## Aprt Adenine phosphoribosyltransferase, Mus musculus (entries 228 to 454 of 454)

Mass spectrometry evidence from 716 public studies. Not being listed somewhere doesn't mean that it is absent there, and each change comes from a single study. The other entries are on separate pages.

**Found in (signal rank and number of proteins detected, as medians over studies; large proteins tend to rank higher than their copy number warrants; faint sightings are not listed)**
- peritoneal exudate cells  rank 1800 of 4700 (1 study)
- tail tendon  rank 1300 of 2300 (1 study)
- embryo  rank 1900 of 5400 (2 studies, 660 to 3200)
- frontal cortex  rank 1700 of 4000 (2 studies, 830 to 2500)
- muscle  rank 1600 of 3500 (2 studies, 1500 to 1600)
- hepatocytes  rank 2200 of 6600 (3 studies, 1500 to 3500)
- Paneth cells (Mus musculus with Salmonella enterica)  rank 1800 of 4600 (1 study)
- nucleus accumbens  rank 2000 of 5400 (1 study)
- prostate  rank 1500 of 3100 (2 studies, 1400 to 1600)
- olfactory bulb  rank 1600 of 3600 (3 studies, 1400 to 2400)
- primary hepatocytes  rank 1900 of 4900 (2 studies, 910 to 2900)
- B cells  rank 2100 of 6000 (3 studies, 1300 to 2500)
- cerebrospinal fluid  rank 1200 of 1900 (3 studies, 1200 to 1300)
- 4-cell embryo  rank 1700 of 3600 (2 studies, 1300 to 2000)
- colon absorptive progenitor cells  rank 1100 of 1600 (1 study)
- cortex  rank 2100 of 5400 (2 studies, 1200 to 2900)
- heart infarct border zone  rank 1500 of 2900 (1 study)
- diaphragm  rank 2200 of 6100 (1 study)
- hippocampus  rank 1900 of 4800 (29 studies, middle half 1600 to 2600)
- epididymal white adipose tissue  rank 2100 of 5500 (4 studies, 1500 to 2400)
- peritoneal mast cells  rank 2000 of 4700 (1 study)
- cortico-hippocampal neurons  rank 1800 of 3800 (1 study)
- dorsal root ganglion macrophages  rank 1200 of 1900 (1 study)
- pancreatic ductal adenocarcinoma xenograft (Homo sapiens with Mus musculus)  rank 1500 of 2800 (1 study)
- KPK cells  rank 1700 of 3700 (1 study)
- visceral adipose tissue  rank 2300 of 6300 (2 studies, 2100 to 2500)
- 1-cell embryo  rank 1500 of 2500 (1 study)
- spermatogonia  rank 2300 of 5900 (2 studies, 2000 to 2600)
- brain endothelial cells  rank 2100 of 4900 (4 studies, 1600 to 3500)
- adipose tissue  rank 2400 of 6500 (1 study)
- abscess interface (Mus musculus with Staphylococcus aureus)  rank 1400 of 2200 (1 study)
- right ventricle  rank 2200 of 4900 (3 studies, 1400 to 2800)
- brain  rank 2300 of 5800 (34 studies, middle half 1700 to 2700)
- full-grown oocytes  rank 1700 of 3200 (2 studies, 1400 to 2100)
- kidney tubules  rank 2400 of 6100 (2 studies, 2100 to 2700)
- subcutaneous adipose tissue  rank 2400 of 6200 (2 studies, 1700 to 3200)
- pancreas  rank 2700 of 7400 (2 studies, 2600 to 2700)
- sublingual gland  rank 1900 of 3900 (1 study)
- thalamus  rank 2900 of 8800 (1 study)
- left ventricle  rank 2200 of 4900 (4 studies, 1500 to 2800)
- activated CD4+ T cells  rank 2100 of 4600 (2 studies, 1500 to 2700)
- cardiomyocytes  rank 2000 of 3900 (2 studies, 1200 to 2700)
- lymph node fibroblastic reticular cells  rank 1600 of 2800 (1 study)
- round spermatids  rank 2600 of 7000 (1 study)
- oocytes  rank 1900 of 3600 (4 studies, 870 to 2600)
- mini-oocytes  rank 2500 of 6000 (1 study)
- glomerulus  rank 2300 of 5100 (4 studies, 1400 to 2900)
- heart left ventricle  rank 2100 of 4200 (5 studies, 1000 to 2500)
- corpus callosum  rank 2300 of 5100 (2 studies, 1800 to 2800)
- spinal cord neural stem cells  rank 2300 of 5400 (1 study)
- MIN6 cells  rank 2400 of 5600 (2 studies, 2000 to 2800)
- MII oocytes  rank 2400 of 5200 (3 studies, 1300 to 2800)
- colon epithelial cells  rank 2500 of 5800 (4 studies, 200 to 3300)
- B16-F10 cells  rank 2800 of 7400 (1 study)
- retina  rank 2300 of 4800 (7 studies, 1400 to 3600)
- kidney glomerulus  rank 3100 of 8800 (1 study)
- striatum  rank 2600 of 5800 (4 studies, 1400 to 5100)
- forebrain  rank 2900 of 7600 (1 study)
- alveolar type 2 cells  rank 2100 of 3700 (1 study)
- peritoneal macrophages  rank 2800 of 6800 (1 study)
- prefrontal cortex  rank 2700 of 6200 (3 studies, 2300 to 2800)
- podocytes  rank 3000 of 7400 (1 study)
- late 2-cell embryo  rank 2500 of 5200 (2 studies, 2500 to 2600)
- induced regulatory T cells  rank 2200 of 3800 (1 study)
- submandibular gland  rank 2200 of 3900 (1 study)
- cortical GFP-negative cells  rank 2000 of 3200 (1 study)
- spinal cord  rank 2600 of 5400 (2 studies, 2400 to 2900)
- cortical astrocytes  rank 3000 of 6500 (1 study)
- MH22a cells  rank 2900 of 6300 (1 study)
- circle of Willis  rank 2400 of 4000 (1 study)
- dentate gyrus granule cell layer  rank 2300 of 3700 (1 study)
- late 1-cell embryo  rank 2800 of 5200 (2 studies, 2400 to 3200)
- brown adipose tissue  rank 2900 of 5300 (7 studies, 1600 to 3500)
- hippocampal CA pyramidal cell layer  rank 2600 of 3800 (1 study)
- dentate gyrus  rank 2900 of 4700 (1 study)
- sperm  rank 2900 of 4600 (2 studies, 2500 to 3200)
- neural retina  rank 3400 of 6200 (2 studies, 2500 to 4300)
- glomeruli  rank 4400 of 9700 (1 study)
- brainstem  rank 3200 of 5000 (2 studies, 2300 to 4100)
- colon epithelium (Mus musculus with Citrobacter rodentium)  rank 3800 of 6300 (1 study)
- liver sinusoidal endothelial cells  rank 4400 of 6500 (1 study)
- mammary xenograft tumor (Homo sapiens with Mus musculus)  rank 5200 of 8100 (1 study)

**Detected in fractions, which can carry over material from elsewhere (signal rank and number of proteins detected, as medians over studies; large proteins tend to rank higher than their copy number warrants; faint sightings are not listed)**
- bone marrow, cytoplasm  rank 140 of 7300 (1 study)
- C2C12 cells, cytoplasm  rank 230 of 6900 (1 study)
- bone marrow neutrophils, neutrophil extracellular traps  rank 230 of 4600 (1 study)
- mesothelial cells, cytosol  rank 220 of 4200 (1 study)
- small intestinal epithelial cells, cytosol  rank 290 of 4900 (1 study)
- hepatic stellate cells, cytosol  rank 230 of 3100 (1 study)
- Neuro-2a cells, soluble fraction  rank 160 of 1300 (1 study)
- bone marrow-derived macrophages, extracellular vesicles  rank 140 of 830 (1 study)
- bone marrow neutrophils, neutrophil extracellular traps (Mus musculus with SFTS virus)  rank 320 of 4200 (1 study)
- embryonic stem cells, nucleus  rank 350 of 4200 (1 study)
- embryonic fibroblasts, cytoplasm  rank 250 of 2000 (1 study)
- cortical neuron neurites, neurites  rank 440 of 4500 (1 study)
- stem cells, chromatin  rank 450 of 4300 (1 study)
- embryonic stem cells, cytosol  rank 410 of 3300 (1 study)
- iKras PDAC cells, OOPS organic phase  rank 380 of 2600 (1 study)
- SCLC cells, extracellular vesicles  rank 400 of 2300 (1 study)
- E0771 LM2 cells, plasma membrane  rank 480 of 3300 (1 study)
- MH-S cells, extracellular vesicles  rank 590 of 4300 (1 study)
- 4T1 cells, extracellular vesicles  rank 310 of 1100 (1 study)
- brain endothelial cells, extracellular vesicles  rank 660 of 4900 (1 study)
- cortical neuron soma, soma  rank 710 of 5800 (1 study)
- gonadal white adipocytes, culture medium  rank 800 of 6900 (1 study)
- cultured cancer cell lines, extracellular vesicles  rank 370 of 1400 (1 study)
- dermal microvascular endothelial cells, extracellular vesicles  rank 620 of 3300 (1 study)
- bone marrow, membranes  rank 1000 of 8500 (1 study)
- 9091 pancreatic cancer cells, culture medium  rank 570 of 2700 (1 study)
- T-cell blasts, T-cell immunological synaptosomes  rank 670 of 3300 (1 study)
- brain, extracellular vesicles  rank 790 of 3700 (1 study)
- brain microvessels, microvascular fragments  rank 1200 of 9100 (1 study)
- T-cell blasts, exosomes  rank 820 of 3100 (1 study)
- skeletal muscle, soluble fraction  rank 860 of 3100 (1 study)
- hippocampus, cytosol  rank 1600 of 7800 (1 study)
- liver, cytoplasm  rank 1500 of 6600 (1 study)
- epiblast stem cells, chromatin  rank 1200 of 4000 (1 study)
- kidney, nuclear extract  rank 1600 of 7200 (1 study)
- embryonic stem cells, chromatin  rank 1700 of 7900 (1 study)
- mesothelial cells, membranes  rank 1700 of 6000 (1 study)
- cerebral cortex, cytosol  rank 2200 of 8200 (1 study)
- lung, nuclear extract  rank 2100 of 7400 (1 study)

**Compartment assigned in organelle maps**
- cytosol  kidney, E14TG2a cells, RAW264.7 cells

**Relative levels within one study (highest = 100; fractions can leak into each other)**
- spleen 100, lung 77, thymus 66
- blastocyst 100, morula 91, 8-cell embryo 53, 4-cell embryo 27, down to late 1-cell embryo 12
- BV-2 cells 100, cultured microglia 71, microglia 16
- liver 100, kidney 96, brain 44
- bone marrow 100, skeletal muscle 73, stomach 71, large intestine 63, down to brain 21
- paw skin 100, sciatic nerve 71, dorsal spinal cord 44, dorsal root ganglion 41
- fractions of neural stem cells: cytosol 100, whole 46, nucleus 5
- fractions of 4T1 cells: small extracellular vesicles 100, large extracellular vesicles 72, blebbisomes 43, 2800 g pellet 38, down to motile vesicles 18

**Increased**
- 8-cell embryo vs 4-cell embryo [mouse oocytes and preimplantation embryos]: 1.9x (n=3)
- high-fat diet vs regular chow diet, 6 months [aorta of Ldlr-deficient mice]: 1.7x (n=4)
- LPS + IL-4 stimulation vs naive [primary B cells from mouse lymph nodes, activated in culture]: 1.6x (n=3)
- activated vs naive [primary B cells from mouse lymph nodes]: 1.7x (n=3)
- TLR9 ligand added vs none, in wild-type B cells stimulated with anti-IgM and anti-CD40 [splenic CD23+ B cells from mice, purified and stimulated in vitro]: 1.3x (n=4)
- TLR9 ligand added vs none, in Rock1 knockout B cells stimulated with anti-IgM and anti-CD40 [splenic CD23+ B cells from mice, purified and stimulated in vitro]: 1.4x (n=4)
- anti-CD40 + IL-4 (40 h) vs naive [B cells purified from lymph nodes of adult C57BL/6 mice]: 1.6x (n=3)
- anti-IgM + anti-CD40 (40 h) vs naive [B cells purified from lymph nodes of adult C57BL/6 mice]: 2x (n=3)
- anti-IgM + anti-CD40 + IL-4 (40 h) vs naive [B cells purified from lymph nodes of adult C57BL/6 mice]: 2.2x (n=3)
- anti-IgM + IL-4 (40 h) vs naive [B cells purified from lymph nodes of adult C57BL/6 mice]: 2.1x (n=3)
- blastocyst vs full-grown oocyte [blastocysts from C57BL/6J female x PWK/PhJ male mice, cultured in vitro from 8-cell embryos vs full-grown oocytes of C57BL/6J female mice]: 5x (n=2)
- FOXO inhibitor vs none, both under mTOR inhibitor for 5 days [single pre-implantation mouse embryos]: 1.6x (n=4)
- CD3/CD28 activation for 48 h vs non-stimulated, empty vector [primary CD4+ T cells from mice transduced with an empty vector]: 1.6x (n=4)
- Cstb knockout vs wild type [cerebellar synaptosomes of postnatal day 14 mice]: 1.6x (n=5)
- lysolecithin lesion at 7 dpi vs no injection [corpus callosum of mice]: 2x (n=4)
- lysolecithin lesion at 14 dpi vs no injection [corpus callosum of mice]: 1.8x (n=5)
- day 3 vs day 0 of reprogramming, CYLD-deficient [mouse embryonic fibroblasts and early iPSC colonies during reprogramming with Yamanaka factors]: 1.9x (n=3)
- Dmxl1 and Dmxl2 double knockout vs control sgRNA [conditioned Opti-MEM medium (secretome) of doxycycline-induced Cas9 mouse embryonic fibroblasts]: 2.1x (n=5)
- Klhl13 and Dusp9 heterozygous deletion vs XX wild type [female 1.8 XX mouse embryonic stem cells]: 1.7x (n=6)
- wild-type LSD1 rescue vs Lsd1 knockout [mouse CCE embryonic stem cells]: 1.4x (n=4)
- catalytic-mutant LSD1 (A540E/K662A) rescue vs Lsd1 knockout [mouse CCE embryonic stem cells]: 1.3x (n=4)
- 8 weeks high-fat diet vs 8 weeks regular chow [epididymal visceral white adipose tissue of mice]: 3.7x (n=5)
- 4 weeks high-fat diet then 4 weeks chow vs 8 weeks regular chow [epididymal visceral white adipose tissue of mice]: 3.5x (n=5)
- medium from Atg7 knockout adipocytes vs medium from wild type adipocytes, both on high-fat diet [medium conditioned for 24 h by gonadal white adipose tissue adipocytes from high-fat-diet-fed mice]: 2.2x (n=4)
- Bud23 knockout (Mck-Cre) vs Cre-negative littermate control [hearts of 26-day-old Bud23 fl/fl mice]: 1.9x (n=3)
- cardiac-specific Cox10 knockout vs wild type [heart of young mice]: 1.8x (n=5)
- Rbm20 P635L knock-in vs wild type [NP-40 soluble fraction of left ventricles of 14-17 week old mice]: 1.6x (n=6)
- Rbm20 R636Q knock-in vs wild type [NP-40 soluble fraction of left ventricles of 14-17 week old mice]: 1.6x (n=6)
- day 4 neutrophils vs day 0 progenitors, control cells [neutrophils differentiated from mouse Hoxb8 cells for 4 days vs mouse Hoxb8 cell-derived progenitors, before differentiation]: 1.9x (n=3)
- unilateral ureteral obstruction vs sham operation [kidney of adult mice]: 3x (n=5)
- MYC-driven hepatocellular carcinoma (MYC on) vs normal liver (MYC off) [liver of LAP-tTA/tetO-MYC mice]: 3.4x (n=9)
- hepatocyte Tsc1 knockout vs wild type [livers of adult female mice after 24 h fasting]: 1.7x (n=4)
- hepatocyte Tsc1 knockout with RagA GTP vs wild type [livers of adult female mice after 24 h fasting]: 1.8x (n=4)
- advanced NASH (fibrotic) vs normal [liver of mice]: 1.8x (n=8)
- high-fat diet vs regular chow diet, 6 months [liver of Ldlr-deficient mice]: 1.8x (n=6)
- hepatocyte-specific Atg7 knockout vs control [cytoplasmic fraction of livers from 3-month-old C57BL/6 mice]: 4.8x
- hepatocyte Atg7 knockout with p62 S351A vs control [cytoplasmic fraction of livers from 3-month-old C57BL/6 mice]: 2.4x
- bleomycin vs saline, in Vcan heterozygous mice [lung tissue of mice]: 1.9x (n=3)
- bleomycin (21 days) vs PBS, in wild type [lung of adult C57BL/6J mice]: 1.3x (n=3)
- R3327-5'A cell injection (lung metastases) vs PBS injection [tumor interstitial fluid from lungs of adult mice]: 2.7x (n=5)
- day 21 vs day 7 of osteogenic differentiation [matrix vesicles isolated from extracellular matrix of MC3T3-E1 mouse osteoblast cultures]: 2.4x (n=3)
- 8F mini-oocytes (day 21) vs in vivo fully grown oocytes [oocyte-like cells (mini-oocytes) induced in culture from mouse embryonic stem cells vs fully grown oocytes collected from ovaries of mice]: 2.7x (n=3)
- morula vs 8-cell embryo [mouse oocytes and preimplantation embryos]: 1.7x (n=3)
- 24 h activation with anti-CD3/CD28 vs resting, young mice [naive CD4+ T cells purified from spleens of mice]: 1.5x (n=3)
- Mettl9 knockout vs wild type [neural stem cells differentiated in culture from mouse E14 embryonic stem cells]: 1.5x (n=3)
- valinomycin vs vehicle [mouse NIH-3T3 fibroblasts]: 1.6x (n=3)
- 24 h 2D culture of primary hepatocytes vs whole liver [primary hepatocytes isolated from liver of adult male C57BL/6NTac mice and 2D-cultured vs liver of adult male C57BL/6NTac mice]: 3x (n=8)
- DMXAA (4 h) vs DMSO [serum-free conditioned medium of mouse RAW264.7 macrophage cells]: 2.5x (n=3)
- IFN-γ activation vs resting [phagosomes isolated from RAW264.7 mouse macrophages]: 1.7x (n=3)
- Pkp2 conditional knockout vs control [right ventricle of mice]: 1.4x (n=5)
- imiquimod with vehicle gel vs vehicle gel only [back skin of adult mice]: 1.8x (n=6)
- activated (CD11a-positive) vs control (CD11a-negative) CD4+ T cells, in wild-type mice [flow-sorted splenic CD4+ T cells from Plasmodium chabaudi-infected mice at day 6 of infection]: 1.6x (n=3)
- activated (CD11a-positive) vs control (CD11a-negative) CD4+ T cells, in P2rx7 knockout mice [flow-sorted splenic CD4+ T cells from Plasmodium chabaudi-infected mice at day 6 of infection]: 1.6x (n=3)
- corneal abrasion (18 h) vs basal, in Pax6+/+ mice [tears of adult female mice]: 1.7x (n=5)
- corneal abrasion (18 h) vs basal, in Pax6+/- mutant mice [tears of adult female mice]: 2.7x (n=5)

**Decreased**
- low-quality vs standard-quality feeder layer, medium at 6 h [conditioned medium of lethally irradiated mouse 3T3-J2 fibroblast feeder cells]: quantified only in SQ 6 h (n=3)
- 4 weeks vs 1 week of age [brain of C57BL/6J mice]: 1.8x (n=9)
- wild-type C. rodentium-attached cells (6 dpi) vs uninfected [EpCAM+ colonic epithelial cells sorted from distal colon of C57BL/6 mice]: 1.9x (n=3)
- CRM12 C. rodentium-attached cells (6 dpi) vs uninfected [EpCAM+ colonic epithelial cells sorted from distal colon of C57BL/6 mice]: 1.9x (n=3)
- 2i + LIF medium vs serum + LIF medium [46C mouse embryonic stem cells]: 1.8x (n=2)
- mTOR inhibitor (48 h) vs untreated [mouse E14 embryonic stem cells]: 1.8x (n=3)
- Lsd1 knockout vs wild type [mouse CCE embryonic stem cells]: 1.3x (n=4)
- GLP-1RA vs vehicle [hypothalamus of male diet-induced obese C57BL/6J mice]: 1.5x (n=5)
- high-fat diet-induced obesity vs chow-fed control [inguinal white adipose tissue of adult male C57BL/6J mice]: 2x (n=5)
- wild-type Citrobacter rodentium infection vs uninfected [intestinal epithelial cells isolated from the colon of mice]: 1.5x (n=2)
- postnatal day 30 vs postnatal day 1, wild type [whole lenses of postnatal day 30 C57BL/6J mice vs whole lenses of postnatal day 1 C57BL/6J mice]: 1.5x (n=3)
- p62 S351A knock-in vs p62 wild type, both with hepatocyte Atg7 knockout [cytoplasmic fraction of livers from 3-month-old C57BL/6 mice]: 2.1x
- p62 T352A knock-in vs p62 wild type, both with hepatocyte Atg7 knockout [cytoplasmic fraction of livers from 3-month-old C57BL/6 mice]: 2.7x
- high-fat diet vs low-fat diet [liver of mice]: 1.5x (n=5)
- alectinib vs DMSO [mouse lung tumor-derived cells expressing Eml4-Alk variant 1]: 1.8x (n=4)
- osmotic stress (sucrose 450 mosm/L, 24 h) vs control medium, both Bpgm knockdown [mouse embryonic fibroblast (MEF) cells]: 1.5x (n=5)
- valinomycin with oleic acid vs valinomycin alone [mouse NIH-3T3 fibroblasts]: 1.6x (n=3)
- postnatal day 5 vs day 2 [oocytes isolated from mouse ovaries]: 3x (n=6)
- zygotene vs leptotene spermatocytes [sorted male germ cells from mouse testis]: 1.7x (n=3)
- exercise training vs sedentary [triceps muscle of mice]: 2.5x (n=5)

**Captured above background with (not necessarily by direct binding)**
- 10 µM sterculic acid vs vehicle, both after 100 ng/mL LPS for 24 h [streptavidin pull-downs of biotin-tetrazine clicked proteins from mouse DC2.4 dendritic cells]: 2.2x (n=3)

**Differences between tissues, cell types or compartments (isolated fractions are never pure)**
- big EVs vs small EVs [Mus musculus 4T1 cells]: 1.9x lower (n=3)
- MoVes vs small EVs [extracellular vesicles from mouse 4T1 breast cancer cells]: 5x lower (n=3)
- MoVes vs large EVs [extracellular vesicles from mouse 4T1 breast cancer cells]: 4.6x lower (n=3)
- brain capillary fraction vs whole brain lysate [Mus musculus]: 6.1x lower (n=4)
- isolated brain endothelial cells vs full brain tissue [Mus musculus]: 2.6x lower (n=4)
- kidney vs brain [Mus musculus]: 2.2x higher (n=2)
- kidney vs liver, ZT4 [Mus musculus nuclear extract]: 6.6x higher (n=3)
- kidney vs liver, ZT7 [Mus musculus nuclear extract]: 5.5x higher (n=3)
- kidney vs liver, ZT10 [Mus musculus nuclear extract]: 2.8x higher (n=3)
- abscess vs cortex, 4 days post infection [Mus musculus]: quantified only in Abscess 4 dpi (n=3)
- left atrium vs left ventricle [heart tissue of mice]: 1.8x higher (n=3)
- Lgr5-high cells vs Lgr5-low cells [Mus musculus]: 1.5x lower (n=12)
- liver vs brain [Mus musculus]: 1.8x higher (n=2)
- liver vs brain [Mus musculus]: 2.3x higher (n=2)
- lung vs kidney [Mus musculus]: quantified only in lung (n=3)
- lung vs liver, ZT7 [Mus musculus nuclear extract]: 5.3x higher (n=3)
- nucleus vs whole cell input [mouse neural stem cells]: 9x lower (n=4)
- nucleus vs cytosol [mouse neural stem cells]: 20x lower (n=4)
- tendon vs muscle-tendon junction [soleus muscle of mice, dissected into parts]: 2.2x higher (n=4)
- thymus vs spleen [Mus musculus]: 1.7x lower (n=3)

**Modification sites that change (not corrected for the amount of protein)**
- S15 phosphorylation (P08030): 32 °C vs 37 °C, both in 350 mOsm/l medium [quiescent primary lung fibroblasts from mice, grown to confluence in culture]: 1.6x higher (n=2)